**Acidic metabolites in fasting blood plasma of human never smokers aged 40–80**

The samples are fasting plasma taken at enrollment from never-smoking adults aged 40 to 80 who served as a reference group in a US multicenter COPD cohort. The rest of the cohort had heavy smoking histories. Compounds were measured by reversed-phase LC-MS/MS in negative ion mode, which favours acids, sulfate and glucuronide conjugates.

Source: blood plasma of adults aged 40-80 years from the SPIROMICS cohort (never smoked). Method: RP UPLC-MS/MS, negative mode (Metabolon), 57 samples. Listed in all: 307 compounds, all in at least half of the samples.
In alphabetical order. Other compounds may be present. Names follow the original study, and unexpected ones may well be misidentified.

1,5-Anhydroglucitol; 1,7-Dimethyluric acid; 1-Carboxyethylisoleucine; 1-Carboxyethylleucine; 1-Carboxyethylphenylalanine; 1-Carboxyethylvaline; 1-Methylhistidine; 11beta-Hydroxyandrosterone glucuronide; 12,13-DiHOME; 13-HODE or 9-HODE; 16-Hydroxypalmitic acid; 16alpha-Hydroxy DHEA 3-sulfate; 2'-Deoxyuridine; 2'-O-Methyluridine; 2,3-Dihydroxy-2-methylbutyric acid; 2,3-Dihydroxy-5-methylthio-4-pentenoic acid (tentative); 2,6-Dihydroxybenzoic acid; 2-Aminophenol sulfate; 2-Hydroxy-3-methylvaleric acid; 2-Hydroxyarachidic acid (tentative).
2-Hydroxybehenic acid; 2-Hydroxydecanoic acid; 2-Hydroxyisocaproic acid; 2-Hydroxyisovaleric acid; 2-Hydroxynervonic acid (tentative); 2-Hydroxyoctanoic acid; 2-Hydroxypalmitic acid; 2-Hydroxyphytanic acid (tentative); 2-Hydroxysebacic acid; 2-Hydroxystearic acid; 2-Naphthol sulfate; 2-O-Methylascorbic acid; 21-Hydroxypregnenolone disulfate; 3-(3-Amino-3-carboxypropyl)uridine (tentative); 3-(3-Hydroxyphenyl)propionic acid; 3-(4-Hydroxyphenyl)lactic acid; 3-Bromo-5-chloro-2,6-dihydroxybenzoic acid (tentative); 3-Ethylcatechol sulfate; 3-Hydroxy-2-ethylpropionic acid; 3-Hydroxybutyric acid.
3-Hydroxydecanoic acid; 3-Hydroxydodecanoic acid; 3-Hydroxyhippuric acid; 3-Hydroxyisovaleric acid; 3-Hydroxyoctanoic acid; 3-Hydroxypyridine sulfate; 3-Hydroxysebacic acid; 3-Hydroxytetradecanoic acid; 3-Indoleglyoxylic acid; 3-Methoxycatechol sulfate; 3-Methyl-2-oxobutanoic acid; 3-Methyl-2-oxopentanoic acid; 3-Methylcatechol sulfate; 3-Methylhistidine; 3-Methyluric acid (tentative); 3-Methylxanthine; 3-Phenylpropanoic acid; 3beta,7alpha-Dihydroxy-5-cholestenoic acid; 3beta-Hydroxy-5-cholestenoic acid; 4-Acetamidobutanoic acid.
4-Allylcatechol sulfate; 4-Allylphenol sulfate; 4-Chlorobenzoic acid; 4-Ethylcatechol sulfate; 4-Ethylphenyl sulfate; 4-Hydroxychlorothalonil; 4-Hydroxyhippuric acid; 4-Hydroxyphenylacetic acid; 4-Hydroxyphenylacetylglutamine; 4-Hydroxyphenylpyruvic acid; 4-Methyl-2-oxopentanoic acid; 4-Methylbenzenesulfonic acid; 4-Methylcatechol sulfate; 4-Methylguaiacol sulfate; 4-Vinylphenol sulfate; 5,6-Dihydrouridine; 5-Hydroxyhexanoic acid; 5-Methyluridine; 5alpha-Androstane-3alpha,17beta-diol monosulfate; 5alpha-Androstane-3beta,17beta-diol disulfate.
5alpha-Pregnane-3beta,20alpha-diol monosulfate; 5alpha-Pregnane-3beta,20beta-diol monosulfate; 6-Bromotryptophan; 6-Hydroxyindole sulfate; 6-Oxopiperidine-2-carboxylic acid; 7-Methylguanine; 7-Methyluric acid; 7alpha-Hydroxy-3-oxo-4-cholestenoic acid; 9-Hydroxystearic acid; Acisoga; Aconitic acid; Androstenediol disulfate; Androstenediol monosulfate; Androsterone glucuronide; Androsterone sulfate; Arachidonic acid; Ascorbic acid 3-sulfate (tentative); Azelaic acid; Benzoic acid; beta-Citrylglutamic acid.
Bilirubin (tentative); Butyric acid or Isobutyric acid; C-Glycosyltryptophan; Catechol sulfate; Cholic acid; Cinnamoylglycine; Citric acid; CMPF; CMPF (tentative); Cortisol; Cortisone; Cortolone glucuronide; Creatine; Cytidine; delta-CEHC; Deoxycholic acid 12-sulfate (tentative); Deoxycholic acid glucuronide; DHA; DHEA sulfate; Dihydrothymine.
Docosanedioic acid; Dodecanedioic acid; Dopamine 3-O-sulfate; Eicosanedioic acid; EPA; Epiandrosterone sulfate; Ergothioneine; Ethyl beta-glucopyranoside; Etiocholanolone glucuronide; FA 10:0; FA 10:1; FA 10:1 (tentative); FA 11:1; FA 12:0; FA 12:1; FA 12:1;DC (tentative); FA 12:2 (tentative); FA 14:1; FA 14:2 (tentative); FA 16:1;DC (tentative).
FA 16:2; FA 17:0; FA 17:1; FA 18:3; FA 19:0; FA 19:1; FA 20:0; FA 20:1; FA 20:1;DC (tentative); FA 20:2; FA 20:3; FA 22:1; FA 22:2; FA 22:3; FA 22:4; FA 22:5; FA 6:0; FA 7:0; FA 8:0; gamma-CEHC.
gamma-CEHC glucuronide (tentative); gamma-Glutamylphenylalanine; gamma-Glutamyltyrosine; gamma-Glutamylvaline; Glycerol; Glycochenodeoxycholic acid; Glycochenodeoxycholic acid 3-sulfate; Glycochenodeoxycholic acid glucuronide; Glycocholenic acid sulfate (tentative); Glycocholic acid; Glycodeoxycholic acid 3-sulfate; Glycohyocholic acid; Glycolithocholic acid sulfate (tentative); Glycomuricholic acid (tentative); Glycoursodeoxycholic acid; Guaiacol sulfate; Hexadecanedioic acid; Hexanoylglutamine; Hippuric acid; Histidine.
Hydroquinone sulfate; Hydroxy-CMPF (tentative); Hyocholic acid; Hypoxanthine; Indole-3-carboxaldehyde; Indole-3-carboxylic acid; Indoleacetic acid; Indolelactic acid; Indolepropionic acid; Indoxyl sulfate; Inosine; Isobutyrylglycine; Isoursodeoxycholic acid; Isovaleric acid; Isovalerylglycine; Kynurenine; Lactic acid; Linoleic acid; Linoleoyl ethanolamide; Lithocholic acid sulfate.
LPC 16:0 (tentative); LPE 18:0 (tentative); LPE 18:2 (tentative); LPG 16:0 (tentative); LPG 18:2 (tentative); LPI 16:0; LPI 18:0; LPI 18:1; LPI 18:2 (tentative); LPI 20:4 (tentative); Malic acid; Metabolonic lactone sulfate; Methyl 4-hydroxybenzoate sulfate; Methyl glucopyranoside; MG 18:1; MG 18:2; Myristic acid; N,N,N-Trimethyl-alanylproline betaine; N-Acetyl-2-aminooctanoic acid (tentative); N-Acetyl-4-chlorophenylalanine.
N-Acetyl-beta-alanine; N-Acetylalanine; N-Acetylaspartic acid; N-Acetylcitrulline; N-Acetylisoputreanine; N-Acetylleucine; N-Acetylmethionine; N-Acetylphenylalanine; N-Acetyltaurine; N-Acetylthreonine; N-Acetyltryptophan; N-Acetylvaline; N-delta-Acetylornithine; N-Formylanthranilic acid; N-Formylmethionine; N-Formylphenylalanine; N-Oleoylserine; N-Oleoyltaurine; N-Palmitoylglycine; N-Stearoyltaurine.
N1-Methyl-2-pyridone-5-carboxamide; N2,N5-Diacetylornithine; N4-Acetylcytidine; N6-Acetyllysine; N6-Carbamoylthreonyladenosine; N6-Succinyladenosine; Nonadecanoic acid; Nonanoic acid; Octadecadienedioic acid (tentative); Octadecanedioic acid; Octadecenedioic acid; Oleic acid or Vaccenic acid; Oleoyl ethanolamide; Oxalic acid; p-Cresol glucuronide (tentative); p-Cresol sulfate; Palmitic acid; Palmitoleic acid; Palmitoyl ethanolamide; Pantothenic acid.
Paraxanthine; Pentadecanoic acid; Perfluorooctanoic acid; Phenol sulfate; Phenylacetic acid; Phenyllactic acid; Phenylpyruvic acid; Phytanic acid; Pregnanediol-3-glucuronide; Pregnenediol sulfate (tentative); Pregnenetriol disulfate (tentative); Pregnenetriol sulfate (tentative); Pregnenolone sulfate; Pseudouridine; Pyroglutamic acid; Pyrraline; Pyruvic acid; S-Adenosylhomocysteine; S-Methylcysteine; Salicyluric acid.
Sebacic acid; Stearic acid; Stearidonic acid; Sucrose; Sulfate (tentative); Tartronic acid; Taurochenodeoxycholic acid; Taurochenodeoxycholic acid 3-sulfate; Taurocholenate sulfate (tentative); Taurocholic acid; Taurodeoxycholic acid; Taurodeoxycholic acid 3-sulfate; Taurolithocholic acid 3-sulfate; Tetradecadienedioic acid (tentative); Tetradecanedioic acid; Thymol sulfate; Thyroxine; Tridecenedioic acid (tentative); Tryptophan; Tyramine O-sulfate.
Tyrosine; Tyrosine O-sulfate; Uric acid; Uridine; Valeric acid; Vanillactic acid; Vanillylmandelic acid.

Several compound classes stand out: conjugated bile acids, steroid sulfates such as DHEA sulfate and androsterone sulfate, free fatty acids, and gut-microbial products such as p-cresol sulfate, indoxyl sulfate and hippuric acid. Environmental and consumer chemicals are also detected, including perfluorooctanoic acid and a chlorothalonil metabolite, which reflect everyday exposure.